# Cytosolic TurboID labelling versus no-ligase background in Drosophila larval fat body 6 h after wing disc ablation (rows 1–243 of 486)

Untargeted V5-tagged TurboID, which lacks a signal peptide and sits in the cytosol and nucleus, was expressed in the larval fat body. It biotinylated nearby proteins while larvae were fed biotin. Fat bodies were taken 6 h after wing imaginal disc ablation by a temperature-sensitive diphtheria toxin. NeutrAvidin pull-downs were compared with those from lacZ-expressing larvae without a ligase.

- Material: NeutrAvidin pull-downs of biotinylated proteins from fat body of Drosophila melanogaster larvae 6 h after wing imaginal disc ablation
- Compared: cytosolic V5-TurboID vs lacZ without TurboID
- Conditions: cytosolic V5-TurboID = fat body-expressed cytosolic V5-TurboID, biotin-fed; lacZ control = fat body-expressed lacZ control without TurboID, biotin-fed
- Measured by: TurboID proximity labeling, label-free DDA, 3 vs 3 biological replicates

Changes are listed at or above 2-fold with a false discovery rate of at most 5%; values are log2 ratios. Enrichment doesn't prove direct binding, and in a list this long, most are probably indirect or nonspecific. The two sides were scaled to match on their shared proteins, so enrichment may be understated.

Of 1036 proteins compared, 486 were enriched.

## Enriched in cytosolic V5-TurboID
{"Gene name": "Cdc37", "Name": "Hsp90 co-chaperone Cdc37", "Log2 fold change": "+8.6"}
{"Gene name": "nudC", "Name": "Nuclear migration protein nudC", "Log2 fold change": "+7.0"}
{"Gene name": "rudhira", "Name": "Rudhira, isoform C", "Log2 fold change": "+7.0"}
{"Gene name": "Vps13", "Name": "Intermembrane lipid transfer protein Vps13", "Log2 fold change": "+6.5"}
{"Gene name": "vig", "Name": "LD07162p", "Log2 fold change": "+6.5"}
{"Gene name": "Fam114A", "Name": "FI01459p", "Log2 fold change": "+6.5"}
{"Gene name": "capt", "Name": "Adenylyl cyclase-associated protein", "Log2 fold change": "+6.5"}
{"Gene name": "Pfrx", "Name": "6-phosphofructo 2-kinase/fructose 2,6-bisphosphatase long form", "Log2 fold change": "+6.4"}
{"Gene name": "p47", "Name": "GH01724p", "Log2 fold change": "+6.3"}
{"Gene name": "nocte", "Name": "LP18708p", "Log2 fold change": "+6.2"}
{"Gene name": "eEF1delta", "Name": "Probable elongation factor 1-delta", "Log2 fold change": "+6.1"}
{"Gene name": "cora", "Name": "Protein 4.1 homolog", "Log2 fold change": "+6.0"}
{"Gene name": "BcDNA:GH07921", "Name": "CG8108, isoform A", "Log2 fold change": "+6.0"}
{"Gene name": "Ge-1", "Name": "Enhancer of mRNA-decapping protein 4 homolog", "Log2 fold change": "+6.0"}
{"Gene name": "CG3760", "Name": "Protein CDV3 homolog", "Log2 fold change": "+6.0"}
{"Gene name": "GstD6", "Name": "Glutathione S-transferase D6", "Log2 fold change": "+6.0"}
{"Gene name": "Sf3b1", "Name": "CG2807, isoform A", "Log2 fold change": "+6.0"}
{"Gene name": "HIP-R", "Name": "Hsc70-interacting protein 2", "Log2 fold change": "+6.0"}
{"Gene name": "Capr", "Name": "Caprin, isoform B", "Log2 fold change": "+5.9"}
{"Gene name": "shrb", "Name": "Charged multivesicular body protein 4", "Log2 fold change": "+5.9"}
{"Gene name": "Inos", "Name": "Inositol-3-phosphate synthase", "Log2 fold change": "+5.9"}
{"Gene name": "Dmel\\CG3226", "Name": "Calcyclin-binding protein", "Log2 fold change": "+5.8"}
{"Gene name": "BcDNA:GH09028", "Name": "Uncharacterized protein, isoform F", "Log2 fold change": "+5.8"}
{"Gene name": "Lpin", "Name": "Lipin isoform K", "Log2 fold change": "+5.8"}
{"Gene name": "pod1", "Name": "Coronin", "Log2 fold change": "+5.6"}
{"Gene name": "Ald", "Name": "Fructose-bisphosphate aldolase", "Log2 fold change": "+5.6"}
{"Gene name": "CG5174", "Name": "CG5174, isoform N", "Log2 fold change": "+5.6"}
{"Gene name": "CIAPIN1", "Name": "Anamorsin homolog", "Log2 fold change": "+5.5"}
{"Gene name": "CG8414", "Name": "Polynucleotide 5'-hydroxyl-kinase NOL9", "Log2 fold change": "+5.5"}
{"Gene name": "NAT1", "Name": "NAT1, isoform D", "Log2 fold change": "+5.4"}
{"Gene name": "Nmt", "Name": "Glycylpeptide N-tetradecanoyltransferase", "Log2 fold change": "+5.4"}
{"Gene name": "142335_at", "Name": "CG9391, isoform A", "Log2 fold change": "+5.4"}
{"Gene name": "Indy", "Name": "Protein I'm not dead yet", "Log2 fold change": "+5.3"}
{"Gene name": "ALiX", "Name": "ALG-2 interacting protein X", "Log2 fold change": "+5.3"}
{"Gene name": "Dmel\\CG8545", "Name": "LD11307p", "Log2 fold change": "+5.3"}
{"Gene name": "Ns2", "Name": "Nucleolar GTP-binding protein 2", "Log2 fold change": "+5.3"}
{"Gene name": "Adi1", "Name": "Acireductone dioxygenase", "Log2 fold change": "+5.3"}
{"Gene name": "Dmel\\CG10565", "Name": "LD23875p", "Log2 fold change": "+5.2"}
{"Gene name": "ArfGAP3", "Name": "ADP-ribosylation factor GTPase activating protein 3, isoform A", "Log2 fold change": "+5.1"}
{"Gene name": "shot", "Name": "Short stop, isoform H", "Log2 fold change": "+5.1"}
{"Gene name": "mod(mdg4)", "Name": "Modifier of mdg4", "Log2 fold change": "+5.1"}
{"Gene name": "CG4593-RA", "Name": "CG4593, isoform A", "Log2 fold change": "+5.1"}
{"Gene name": "anon-WO0118547.243", "Name": "CG7414, isoform D", "Log2 fold change": "+5.1"}
{"Gene name": "ens", "Name": "Ensconsin, isoform F", "Log2 fold change": "+5.1"}
{"Gene name": "Rpn13", "Name": "Regulatory particle non-ATPase 13, isoform G", "Log2 fold change": "+5.0"}
{"Gene name": "eEF1beta", "Name": "Probable elongation factor 1-beta", "Log2 fold change": "+4.9"}
{"Gene name": "CysRS", "Name": "Cysteine--tRNA ligase, cytoplasmic", "Log2 fold change": "+4.9"}
{"Gene name": "Nup98-96", "Name": "Nuclear pore complex protein Nup98-Nup96", "Log2 fold change": "+4.9"}
{"Gene name": "Ent2", "Name": "Equilibrative nucleoside transporter 2, isoform A", "Log2 fold change": "+4.8"}
{"Gene name": "Sec16", "Name": "Sec16 ortholog, isoform F", "Log2 fold change": "+4.8"}
{"Gene name": "lqf", "Name": "FI19443p1", "Log2 fold change": "+4.8"}
{"Gene name": "CG34417", "Name": "Uncharacterized protein, isoform T", "Log2 fold change": "+4.8"}
{"Gene name": "alt", "Name": "Aluminum tubes, isoform G", "Log2 fold change": "+4.7"}
{"Gene name": "CtBP", "Name": "C-terminal binding protein, isoform H", "Log2 fold change": "+4.7"}
{"Gene name": "eIF4B", "Name": "Eukaryotic initiation factor 4B", "Log2 fold change": "+4.6"}
{"Gene name": "Pglym78", "Name": "Phosphoglycerate mutase", "Log2 fold change": "+4.6"}
{"Gene name": "eRF1", "Name": "Eukaryotic peptide chain release factor subunit 1", "Log2 fold change": "+4.6"}
{"Gene name": "Prosalpha6", "Name": "Proteasome subunit alpha type-1", "Log2 fold change": "+4.6"}
{"Gene name": "bocks", "Name": "LEM domain-containing protein Bocksbeutel", "Log2 fold change": "+4.6"}
{"Gene name": "pzg", "Name": "LD15904p", "Log2 fold change": "+4.5"}
{"Gene name": "Prosbeta1", "Name": "Proteasome subunit beta type", "Log2 fold change": "+4.5"}
{"Gene name": "ArfGAP1", "Name": "ADP-ribosylation factor GTPase activating protein 1, isoform A", "Log2 fold change": "+4.5"}
{"Gene name": "Dhx15", "Name": "ATP-dependent RNA helicase DHX15 homolog", "Log2 fold change": "+4.5"}
{"Gene name": "PhLP2", "Name": "Phosducin-like protein 2", "Log2 fold change": "+4.5"}
{"Gene name": "lva", "Name": "Protein lava lamp", "Log2 fold change": "+4.4"}
{"Gene name": "mxt", "Name": "Eukaryotic translation initiation factor 4E-binding protein Mextli", "Log2 fold change": "+4.4"}
{"Gene name": "BEST:CK00496", "Name": "Uncharacterized protein, isoform A", "Log2 fold change": "+4.4"}
{"Gene name": "Dmel\\CG31974", "Name": "AT24407p", "Log2 fold change": "+4.4"}
{"Gene name": "RPA1", "Name": "Replication protein A 70 kDa DNA-binding subunit", "Log2 fold change": "+4.4"}
{"Gene name": "Hsc70Cb", "Name": "Hsc70Cb, isoform G", "Log2 fold change": "+4.4"}
{"Gene name": "beta'COP", "Name": "Coatomer subunit beta'", "Log2 fold change": "+4.4"}
{"Gene name": "RpS19a", "Name": "Small ribosomal subunit protein eS19A", "Log2 fold change": "+4.3"}
{"Gene name": "indra", "Name": "Zinc finger protein indra", "Log2 fold change": "+4.3"}
{"Gene name": "twf", "Name": "Twinfilin", "Log2 fold change": "+4.3"}
{"Gene name": "vig2", "Name": "Vig2, isoform B", "Log2 fold change": "+4.2"}
{"Gene name": "Dmel\\CG7966", "Name": "Methanethiol oxidase", "Log2 fold change": "+4.2"}
{"Gene name": "La", "Name": "La protein homolog", "Log2 fold change": "+4.2"}
{"Gene name": "Gyf", "Name": "GIGYF family protein Gyf", "Log2 fold change": "+4.2"}
{"Gene name": "BcDNA:GH04236", "Name": "CG7971, isoform C", "Log2 fold change": "+4.2"}
{"Gene name": "zetaCOP", "Name": "Coat protein (Coatomer) zeta, isoform A", "Log2 fold change": "+4.1"}
{"Gene name": "CNBP", "Name": "CCHC-type zinc finger nucleic acid binding protein", "Log2 fold change": "+4.1"}
{"Gene name": "SrpRbeta", "Name": "Signal recognition particle receptor subunit beta", "Log2 fold change": "+4.1"}
{"Gene name": "Mondo", "Name": "LD38259p", "Log2 fold change": "+4.1"}
{"Gene name": "lig", "Name": "Lingerer, isoform K", "Log2 fold change": "+4.1"}
{"Gene name": "CaMKI", "Name": "Calcium/calmodulin dependent protein kinase I", "Log2 fold change": "+4.1"}
{"Gene name": "Dmel\\CG15717", "Name": "CG15717-PA", "Log2 fold change": "+4.1"}
{"Gene name": "Men", "Name": "Malic enzyme", "Log2 fold change": "+4.1"}
{"Gene name": "mask", "Name": "Multiple ankyrin repeats single KH domain, isoform C", "Log2 fold change": "+4.1"}
{"Gene name": "Nup358", "Name": "E3 SUMO-protein ligase RanBP2", "Log2 fold change": "+4.1"}
{"Gene name": "Syx18", "Name": "Syntaxin-18", "Log2 fold change": "+4.1"}
{"Gene name": "Slmap", "Name": "Sarcolemmal membrane-associated protein", "Log2 fold change": "+4.1"}
{"Gene name": "eIF2beta", "Name": "Eukaryotic translation initiation factor 2 subunit 2", "Log2 fold change": "+4.0"}
{"Gene name": "Dph2", "Name": "2-(3-amino-3-carboxypropyl)histidine synthase subunit 2", "Log2 fold change": "+4.0"}
{"Gene name": "G6pd", "Name": "Glucose-6-phosphate 1-dehydrogenase", "Log2 fold change": "+4.0"}
{"Gene name": "Hex-A", "Name": "Phosphotransferase", "Log2 fold change": "+4.0"}
{"Gene name": "iPLA2-VIA", "Name": "Calcium-independent phospholipase A2 VIA, isoform A", "Log2 fold change": "+3.9"}
{"Gene name": "Sf3a1", "Name": "Splicing factor 3A subunit 1", "Log2 fold change": "+3.9"}
{"Gene name": "msk", "Name": "D-Importin 7/RanBP7", "Log2 fold change": "+3.9"}
{"Gene name": "Nup50", "Name": "Nuclear pore complex protein Nup50", "Log2 fold change": "+3.9"}
{"Gene name": "Edc3", "Name": "Enhancer of mRNA-decapping protein 3", "Log2 fold change": "+3.9"}
{"Gene name": "lqfR", "Name": "Liquid facets-Related, isoform D", "Log2 fold change": "+3.9"}
{"Gene name": "Slu7", "Name": "Pre-mRNA-splicing factor Slu7", "Log2 fold change": "+3.9"}
{"Gene name": "Marc", "Name": "FI02892p", "Log2 fold change": "+3.8"}
{"Gene name": "lap", "Name": "Like-AP180, isoform D", "Log2 fold change": "+3.7"}
{"Gene name": "Ahcy", "Name": "Adenosylhomocysteinase", "Log2 fold change": "+3.7"}
{"Gene name": "Uba1", "Name": "E1 ubiquitin-activating enzyme", "Log2 fold change": "+3.7"}
{"Gene name": "Targ2", "Name": "GH17661p", "Log2 fold change": "+3.7"}
{"Gene name": "Fmr1", "Name": "Fmr1, isoform G", "Log2 fold change": "+3.7"}
{"Gene name": "Eb1", "Name": "Eb1, isoform A", "Log2 fold change": "+3.7"}
{"Gene name": "san", "Name": "Probable N-acetyltransferase san", "Log2 fold change": "+3.7"}
{"Gene name": "Snap24", "Name": "Synaptosomal-associated protein", "Log2 fold change": "+3.7"}
{"Gene name": "Dmel\\CG3397", "Name": "GH17980p", "Log2 fold change": "+3.7"}
{"Gene name": "nop5", "Name": "Nucleolar protein 58", "Log2 fold change": "+3.7"}
{"Gene name": "ps", "Name": "RNA-binding protein Pasilla", "Log2 fold change": "+3.7"}
{"Gene name": "Grasp65", "Name": "Grasp65", "Log2 fold change": "+3.6"}
{"Gene name": "Vap33", "Name": "LD30122p", "Log2 fold change": "+3.6"}
{"Gene name": "Prosbeta6", "Name": "Proteasome subunit beta type-1", "Log2 fold change": "+3.6"}
{"Gene name": "Nap1", "Name": "LD21576p", "Log2 fold change": "+3.6"}
{"Gene name": "Map205", "Name": "205 kDa microtubule-associated protein", "Log2 fold change": "+3.6"}
{"Gene name": "Brr2", "Name": "U5 small nuclear ribonucleoprotein 200 kDa helicase", "Log2 fold change": "+3.6"}
{"Gene name": "GstE12", "Name": "Glutathione S transferase E12, isoform A", "Log2 fold change": "+3.5"}

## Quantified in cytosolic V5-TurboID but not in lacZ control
{"Gene name": "dHspB8", "Description": "LD37169p", "Replicates detected": "3/3"}
{"Gene name": "bic", "Description": "Transcription factor BTF3", "Replicates detected": "3/3"}
{"Gene name": "Dmel\\CG11414", "Description": "RING-type E3 ubiquitin transferase", "Replicates detected": "3/3"}
{"Gene name": "Ttc1", "Description": "Tetratricopeptide repeat protein 1", "Replicates detected": "3/3"}
{"Gene name": "mora", "Description": "Cysteine and histidine-rich domain-containing protein morgana", "Replicates detected": "3/3"}
{"Gene name": "CG8331", "Description": "Receptor expression-enhancing protein", "Replicates detected": "3/3"}
{"Gene name": "CG9643", "Description": "Protein-lysine N-methyltransferase CG9643", "Replicates detected": "3/3"}
{"Gene name": "CG1910", "Description": "CG1910, isoform A", "Replicates detected": "3/3"}
{"Gene name": "v", "Description": "Tryptophan 2,3-dioxygenase", "Replicates detected": "3/3"}
{"Gene name": "Sf3b3", "Description": "Splicing factor 3B subunit 3", "Replicates detected": "3/3"}
{"Gene name": "Ist1", "Description": "IST1 homolog", "Replicates detected": "3/3"}
{"Gene name": "EndoGI", "Description": "Endonuclease G inhibitor, isoform A", "Replicates detected": "3/3"}
{"Gene name": "CG2023", "Description": "CG2023, isoform A", "Replicates detected": "3/3"}
{"Gene name": "Rab11", "Description": "Rab11", "Replicates detected": "3/3"}
{"Gene name": "CAP", "Description": "CAP, isoform X", "Replicates detected": "3/3"}
{"Gene name": "aay", "Description": "Phosphoserine phosphatase", "Replicates detected": "3/3"}
{"Gene name": "Prosalpha4", "Description": "Proteasome subunit alpha type-7-1", "Replicates detected": "3/3"}
{"Gene name": "Rnp4F", "Description": "RNA-binding protein 4F", "Replicates detected": "3/3"}
{"Gene name": "Sap47", "Description": "Synapse-associated protein of 47 kDa", "Replicates detected": "3/3"}
{"Gene name": "CG5381", "Description": "CG5381, isoform A", "Replicates detected": "3/3"}
{"Gene name": "Tango11", "Description": "Transport and golgi organization 11, isoform B", "Replicates detected": "3/3"}
{"Gene name": "Syx5", "Description": "Syntaxin 5, isoform B", "Replicates detected": "3/3"}
{"Gene name": "Nup214", "Description": "Nuclear pore complex protein Nup214", "Replicates detected": "3/3"}
{"Gene name": "CG3760-RB", "Description": "CG3760, isoform C", "Replicates detected": "3/3"}
{"Gene name": "CG8578", "Description": "CG8578, isoform A", "Replicates detected": "3/3"}
{"Gene name": "eIF2Bdelta", "Description": "Translation initiation factor eIF2B subunit delta", "Replicates detected": "3/3"}
{"Gene name": "CG42389", "Description": "Miles to go, isoform E", "Replicates detected": "3/3"}
{"Gene name": "Pvr", "Description": "PDGF-and VEGF-receptor related, isoform J", "Replicates detected": "3/3"}
{"Gene name": "Nup62", "Description": "Nuclear pore glycoprotein p62", "Replicates detected": "3/3"}
{"Gene name": "Dmel\\CG11267", "Description": "10 kDa heat shock protein, mitochondrial", "Replicates detected": "3/3"}
{"Gene name": "Pax", "Description": "Paxillin, isoform F", "Replicates detected": "3/3"}
{"Gene name": "BcDNA:RE63412", "Description": "E2 ubiquitin-conjugating enzyme", "Replicates detected": "3/3"}
{"Gene name": "Dmel\\CG10289", "Description": "Fiery mountain, isoform A", "Replicates detected": "3/3"}
{"Gene name": "Khk", "Description": "RE49431p", "Replicates detected": "3/3"}
{"Gene name": "endos", "Description": "Endosulfine, isoform A", "Replicates detected": "3/3"}
{"Gene name": "Rel", "Description": "Nuclear factor NF-kappa-B p110 subunit", "Replicates detected": "3/3"}
{"Gene name": "cin", "Description": "Molybdenum cofactor synthesis protein cinnamon", "Replicates detected": "3/3"}
{"Gene name": "Atg3", "Description": "Autophagy-related protein 3", "Replicates detected": "3/3"}
{"Gene name": "Nnp-1", "Description": "Ribosomal RNA processing protein 1 homolog", "Replicates detected": "3/3"}
{"Gene name": "Acbp2", "Description": "Acyl-CoA-binding protein homolog", "Replicates detected": "3/3"}
{"Gene name": "Larp4B", "Description": "La-related protein Larp4B", "Replicates detected": "3/3"}
{"Gene name": "DCP1", "Description": "Decapping protein 1, isoform A", "Replicates detected": "3/3"}
{"Gene name": "GM130", "Description": "Golgi matrix protein 130 kD ortholog", "Replicates detected": "3/3"}
{"Gene name": "TBCB", "Description": "Tubulin-binding cofactor B", "Replicates detected": "3/3"}
{"Gene name": "shep", "Description": "Protein alan shepard", "Replicates detected": "3/3"}
{"Gene name": "sw", "Description": "Cytoplasmic dynein 1 intermediate chain", "Replicates detected": "3/3"}
{"Gene name": "Bacc", "Description": "Bacchus", "Replicates detected": "3/3"}
{"Gene name": "Dmel\\CG9705", "Description": "CG9705, isoform C", "Replicates detected": "3/3"}
{"Gene name": "gw", "Description": "Protein Gawky", "Replicates detected": "3/3"}
{"Gene name": "I-2", "Description": "Inhibitor-2, isoform B", "Replicates detected": "3/3"}
{"Gene name": "eIF2D", "Description": "Eukaryotic translation initiation factor 2D", "Replicates detected": "3/3"}
{"Gene name": "hfp", "Description": "Poly(U)-binding-splicing factor hfp", "Replicates detected": "3/3"}
{"Gene name": "eIF2Bgamma", "Description": "eIF2B-gamma", "Replicates detected": "3/3"}
{"Gene name": "CG5168", "Description": "CG5168, isoform A", "Replicates detected": "3/3"}
{"Gene name": "Gmap", "Description": "Golgi microtubule-associated protein, isoform A", "Replicates detected": "3/3"}
{"Gene name": "Dap160", "Description": "Dynamin associated protein 160, isoform D", "Replicates detected": "3/3"}
{"Gene name": "CG14230", "Description": "Probable RNA-binding protein CG14230", "Replicates detected": "3/3"}
{"Gene name": "Cypl", "Description": "Peptidyl-prolyl cis-trans isomerase", "Replicates detected": "3/3"}
{"Gene name": "REG", "Description": "LD45860p", "Replicates detected": "3/3"}
{"Gene name": "Nmnat", "Description": "Nicotinamide-nucleotide adenylyltransferase", "Replicates detected": "3/3"}
{"Gene name": "pcm", "Description": "Pacman, isoform B", "Replicates detected": "3/3"}
{"Gene name": "Not1", "Description": "Not1, isoform H", "Replicates detected": "3/3"}
{"Gene name": "Seipin", "Description": "Seipin", "Replicates detected": "3/3"}
{"Gene name": "Reps", "Description": "GH06923p", "Replicates detected": "3/3"}
{"Gene name": "SmE", "Description": "Probable small nuclear ribonucleoprotein E", "Replicates detected": "3/3"}
{"Gene name": "Sf3b2", "Description": "CG3605, isoform A", "Replicates detected": "3/3"}
{"Gene name": "Chro", "Description": "Chromator, isoform A", "Replicates detected": "3/3"}
{"Gene name": "Prosbeta3", "Description": "Proteasome subunit beta type-3", "Replicates detected": "3/3"}
{"Gene name": "CG10417", "Description": "Uncharacterized protein, isoform B", "Replicates detected": "3/3"}
{"Gene name": "D1", "Description": "Chromosomal protein D1", "Replicates detected": "3/3"}
{"Gene name": "Prp39", "Description": "Pre-mRNA-processing factor 39", "Replicates detected": "3/3"}
{"Gene name": "His1", "Description": "Histone H1", "Replicates detected": "3/3"}
{"Gene name": "STUB1", "Description": "CHIP ortholog", "Replicates detected": "3/3"}
{"Gene name": "BEAF-32", "Description": "Boundary element associated factor", "Replicates detected": "3/3"}
{"Gene name": "RPA3", "Description": "GEO08380p1", "Replicates detected": "3/3"}
{"Gene name": "SRPK", "Description": "SR protein kinase, isoform D", "Replicates detected": "3/3"}
{"Gene name": "Dmel\\CG12766", "Description": "NADP-dependent oxidoreductase domain-containing protein", "Replicates detected": "3/3"}
{"Gene name": "Zasp52", "Description": "PDZ and LIM domain protein Zasp", "Replicates detected": "3/3"}
{"Gene name": "SmD2", "Description": "Probable small nuclear ribonucleoprotein Sm D2", "Replicates detected": "3/3"}
{"Gene name": "koi", "Description": "Klaroid, isoform D", "Replicates detected": "3/3"}
{"Gene name": "Dmel\\CG5577", "Description": "CG5577, isoform A", "Replicates detected": "3/3"}
{"Gene name": "PpD3", "Description": "protein-serine/threonine phosphatase", "Replicates detected": "3/3"}
{"Gene name": "CG9132", "Description": "NECAP-like protein CG9132", "Replicates detected": "3/3"}
{"Gene name": "bys", "Description": "Bystin", "Replicates detected": "3/3"}
{"Gene name": "Dmel\\CG5059", "Description": "CG5059, isoform A", "Replicates detected": "3/3"}
{"Gene name": "how", "Description": "Held out wings, isoform F", "Replicates detected": "3/3"}
{"Gene name": "Rrp6", "Description": "Exosome complex component 10 homolog", "Replicates detected": "3/3"}
{"Gene name": "CG8066", "Description": "CG8066, isoform A", "Replicates detected": "3/3"}
{"Gene name": "imd", "Description": "Protein immune deficiency", "Replicates detected": "3/3"}
{"Gene name": "Trs31", "Description": "Trafficking protein particle complex subunit 5", "Replicates detected": "3/3"}
{"Gene name": "Cam", "Description": "Calmodulin, isoform C", "Replicates detected": "3/3"}
{"Gene name": "DCTN4-p62", "Description": "Dynactin 4, p62 subunit", "Replicates detected": "3/3"}
{"Gene name": "Abp1", "Description": "Drebrin-like protein", "Replicates detected": "3/3"}
{"Gene name": "Ate1", "Description": "Arginyl-tRNA--protein transferase 1", "Replicates detected": "3/3"}
{"Gene name": "CkIIalpha", "Description": "Casein kinase II subunit alpha", "Replicates detected": "3/3"}
{"Gene name": "stv", "Description": "Starvin, isoform E", "Replicates detected": "3/3"}
{"Gene name": "Noc2", "Description": "Nucleolar complex protein 2", "Replicates detected": "3/3"}
{"Gene name": "alph", "Description": "Alphabet, isoform E", "Replicates detected": "3/3"}
{"Gene name": "CG8475", "Description": "CG8475, isoform C", "Replicates detected": "3/3"}
{"Gene name": "Veneno", "Description": "Veneno", "Replicates detected": "3/3"}
{"Gene name": "chico", "Description": "Insulin receptor substrate 1", "Replicates detected": "3/3"}
{"Gene name": "PlexA", "Description": "Plexin A, isoform A", "Replicates detected": "3/3"}
{"Gene name": "CkIIbeta", "Description": "Casein kinase II subunit beta", "Replicates detected": "3/3"}
{"Gene name": "anon-WO0172774.24", "Description": "UBX domain-containing protein 4", "Replicates detected": "3/3"}
{"Gene name": "lace", "Description": "serine C-palmitoyltransferase", "Replicates detected": "3/3"}
{"Gene name": "Nrg", "Description": "Neuroglian, isoform G", "Replicates detected": "3/3"}
{"Gene name": "eIF6", "Description": "Eukaryotic translation initiation factor 6", "Replicates detected": "3/3"}
{"Gene name": "Dmel\\CG8149", "Description": "LD31448p", "Replicates detected": "3/3"}
{"Gene name": "Hykk", "Description": "Hydroxylysine kinase", "Replicates detected": "3/3"}
{"Gene name": "CG5641", "Description": "Interleukin enhancer-binding factor 2 homolog", "Replicates detected": "3/3"}
{"Gene name": "CG32549", "Description": "5' nucleotidase B, isoform G", "Replicates detected": "3/3"}
{"Gene name": "CG1737-RA", "Description": "CG1737, isoform A", "Replicates detected": "3/3"}
{"Gene name": "Zn72D", "Description": "Zinc-finger protein at 72D, isoform B", "Replicates detected": "3/3"}
{"Gene name": "Dmel\\CG13901", "Description": "Protein DPCD", "Replicates detected": "3/3"}
{"Gene name": "CG11710", "Description": "Uncharacterized protein, isoform B", "Replicates detected": "3/3"}
{"Gene name": "garz", "Description": "Gartenzwerg, isoform B", "Replicates detected": "3/3"}
{"Gene name": "Pih1D1", "Description": "Pih1D1, isoform D", "Replicates detected": "3/3"}
{"Gene name": "CG13851", "Description": "RT01151p", "Replicates detected": "3/3"}
{"Gene name": "CG7946", "Description": "CG7946, isoform A", "Replicates detected": "3/3"}
{"Gene name": "yata", "Description": "N-terminal kinase-like protein", "Replicates detected": "3/3"}
{"Gene name": "CG1785", "Description": "Ribosome biogenesis protein NOP53", "Replicates detected": "3/3"}
{"Gene name": "Sgt1", "Description": "CG9617 protein", "Replicates detected": "3/3"}

The labelled set is largely cytosolic and nuclear. It includes chaperones and co-chaperones (Cdc37, nudC, HIP-R), glycolytic enzymes and regulators (aldolase, Pfrx), RNA-granule proteins (Capr, Ge-1, vig) and spliceosome components (Sf3b1, Sf3a1, Sf3b3). This reflects where an untargeted ligase can reach, and it serves as the reference against which secretory-pathway labelling is judged.